Human serum proteins at the end of elective surgery compared with the start

Serum from surgical patients taken at the end of the operation was compared with serum from the same patients taken just after induction of anaesthesia. The operations were mainly cardiac surgery, with or without cardiopulmonary bypass, and orthopaedic procedures. Contact with the bypass circuit and tissue trauma can damage red blood cells and muscle, releasing their contents into the blood.

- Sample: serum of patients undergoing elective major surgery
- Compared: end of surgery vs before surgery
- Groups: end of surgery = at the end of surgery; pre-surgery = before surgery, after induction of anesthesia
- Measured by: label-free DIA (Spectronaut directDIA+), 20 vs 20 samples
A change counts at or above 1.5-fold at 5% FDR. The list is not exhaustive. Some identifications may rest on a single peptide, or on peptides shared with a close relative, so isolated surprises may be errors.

Of 618 proteins tested, 67 were higher and 8 lower in “end of surgery” than in “pre-surgery”.

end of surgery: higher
- MB – Myoglobin	11×, 19/19 agree, q=5e-10
- HBB – Hemoglobin subunit beta	8.4×, 20/20 agree, q=6e-11
- HBA1 – Hemoglobin subunit alpha	7.9×, 20/20 agree, q=4e-11
- HBD – Hemoglobin subunit delta	7.3×, 20/20 agree, q=1e-10
- PRDX2 – Peroxiredoxin-2	7.3×, 20/20 agree, q=2e-10
- S100A8 – Protein S100-A8	5.2×, 20/20 agree, q=5e-10
- HSPA1A/HSPA1B – Heat shock 70 kDa protein 1A	4.9×, 8/8 agree, q=0.0001
- CAT – Catalase	4.9×, 20/20 agree, q=2e-11
- YWHAE – 14-3-3 protein epsilon	4.6×, 6/6 agree, q=0.006
- CA1 – Carbonic anhydrase 1	4.6×, 20/20 agree, q=3e-09
- PRDX6 – Peroxiredoxin-6	4×, 13/14 agree, q=5e-05
- NME1 – Nucleoside diphosphate kinase A	4×, 8/8 agree, q=0.004
- ACTA2/ACTG2 – Actin, aortic smooth muscle	4×, 18/19 agree, q=5e-06
- TPI1 – Triosephosphate isomerase	3.9×, 12/13 agree, q=3e-05
- S100A6 – Protein S100-A6	3.9×, 19/19 agree, q=4e-09
- HSP90AB1 – Heat shock protein HSP 90-beta	3.9×, 5/6 agree, q=0.04
- S100A9 – Protein S100-A9	3.6×, 20/20 agree, q=1e-09
- BLVRB – Flavin reductase (NADPH)	3.4×, 17/18 agree, q=1e-06
- PGAM1 – Phosphoglycerate mutase 1	3.3×, 12/12 agree, q=2e-06
- SELENBP1 – Methanethiol oxidase	3.2×, 10/10 agree, q=7e-05
- PGK1 – Phosphoglycerate kinase 1	3.2×, 9/9 agree, q=0.001
- YWHAB – 14-3-3 protein beta/alpha	3×, 19/20 agree, q=6e-09
- BPGM – Bisphosphoglycerate mutase	2.9×, 7/7 agree, q=0.002
- PSMA1 – Proteasome subunit alpha type-1	2.8×, 18/18 agree, q=2e-07
- PARK7 – Parkinson disease protein 7	2.8×, 8/8 agree, q=0.001
- ACTB/ACTG1 – Actin, cytoplasmic 1	2.8×, 19/20 agree, q=3e-08
- GAPDH – Glyceraldehyde-3-phosphate dehydrogenase	2.6×, 19/20 agree, q=3e-08
- GSTO1 – Glutathione S-transferase omega-1	2.5×, 19/20 agree, q=1e-08
- PMP2/FABP4 – Myelin P2 protein	2.5×, 5/6 agree, q=0.04
- PSMB2 – Proteasome subunit beta type-2	2.5×, 7/7 agree, q=0.0006
- ACTN4/ACTN1 – Alpha-actinin-4	2.4×, 12/12 agree, q=0.0004
- TKT – Transketolase	2.4×, 20/20 agree, q=3e-08
- S100A4 – Protein S100-A4	2.4×, 19/20 agree, q=1e-06
- H2BC12/H2BC11/H2BC17/… – Histone H2B type 1-K	2.4×, 15/19 agree, q=0.001
- LDHA – L-lactate dehydrogenase A chain	2.4×, 20/20 agree, q=2e-10
- ARPC2 – Actin-related protein 2/3 complex subunit 2	2.3×, 8/9 agree, q=0.006
- LTF – Lactotransferrin	2.3×, 18/20 agree, q=1e-05
- PRTN3 – Myeloblastin	2.3×, 15/17 agree, q=2e-05
- ANG – Angiogenin	2.3×, 20/20 agree, q=1e-09
- UBB/UBC/RPS27A/… – Polyubiquitin-B	2.2×, 19/19 agree, q=3e-08
- CTSG – Cathepsin G	2.2×, 18/19 agree, q=3e-06
- CA2 – Carbonic anhydrase 2	2.1×, 18/20 agree, q=2e-05
- SPARCL1 – SPARC-like protein 1	2.1×, 12/13 agree, q=0.0001
- CORO1A – Coronin-1A	2.1×, 10/11 agree, q=0.009
- TALDO1 – Transaldolase	2.1×, 9/9 agree, q=0.0004
- PRDX1 – Peroxiredoxin-1	2.1×, 7/7 agree, q=0.002
- ELANE – Neutrophil elastase	2.1×, 14/16 agree, q=0.001
- VWF – von Willebrand factor	2×, 20/20 agree, q=1e-09
- MSN – Moesin	1.9×, 18/20 agree, q=2e-06
- GPI – Glucose-6-phosphate isomerase	1.9×, 8/8 agree, q=0.0003
- ENO1 – Alpha-enolase	1.9×, 8/8 agree, q=0.003
- ADH1B – All-trans-retinol dehydrogenase [NAD(+)] ADH1B	1.9×, 3/3 agree, q=0.04
- IDH1 – Isocitrate dehydrogenase [NADP] cytoplasmic	1.9×, 13/14 agree, q=0.0006
- PKM – Pyruvate kinase PKM	1.8×, 6/8 agree, q=0.03
- LDHB – L-lactate dehydrogenase B chain	1.8×, 20/20 agree, q=3e-08
- MPO – Myeloperoxidase	1.8×, 17/20 agree, q=0.001
- MMP9 – Matrix metalloproteinase-9	1.7×, 15/19 agree, q=0.005
- ABHD14B – Putative protein-lysine deacylase ABHD14B	1.7×, 8/11 agree, q=0.04
- RAP1B/RAP1A – Ras-related protein Rap-1b	1.7×, 16/19 agree, q=0.01
- RARRES2 – Retinoic acid receptor responder protein 2	1.7×, 15/19 agree, q=0.01
- F9 – Coagulation factor IX	1.6×, 20/20 agree, q=3e-10
- LTA4H – Leukotriene A-4 hydrolase	1.6×, 10/11 agree, q=0.001
- ACTR3 – Actin-related protein 3	1.6×, 7/7 agree, q=0.01
- EIF5A/EIF5AL1/EIF5A2 – Eukaryotic translation initiation factor 5A-1	1.6×, 18/20 agree, q=0.004
- FERMT3 – Fermitin family homolog 3	1.6×, 14/15 agree, q=0.03
- IGHV1-3 – Immunoglobulin heavy variable 1-3	1.6×, 13/16 agree, q=0.01
- HSPA8 – Heat shock cognate 71 kDa protein	1.5×, 20/20 agree, q=1e-08

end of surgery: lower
- SPP2 – Secreted phosphoprotein 24	3.3×, 19/19 agree, q=4e-08
- PF4/PF4V1 – Platelet factor 4	2.3×, 19/20 agree, q=4e-06
- SRGN – Serglycin	2.1×, 14/14 agree, q=5e-05
- APCS – Serum amyloid P-component	1.9×, 20/20 agree, q=1e-14
- APOM – Apolipoprotein M	1.7×, 19/20 agree, q=2e-06
- CD99 – CD99 antigen	1.6×, 9/11 agree, q=0.04
- HP – Haptoglobin	1.5×, 20/20 agree, q=2e-08
- APOD – Apolipoprotein D	1.5×, 18/20 agree, q=1e-05

Most of the proteins that rise are abundant red-cell cytoplasmic proteins: haemoglobin chains, carbonic anhydrase 1, peroxiredoxin-2, catalase, bisphosphoglycerate mutase, flavin reductase and glycolytic enzymes. At the same time haptoglobin falls, a pattern that suggests intraoperative haemolysis rather than increased secretion by any tissue. Myoglobin, the largest rise, points to muscle injury (skeletal or cardiac), while S100A8/A9 suggest neutrophil activation.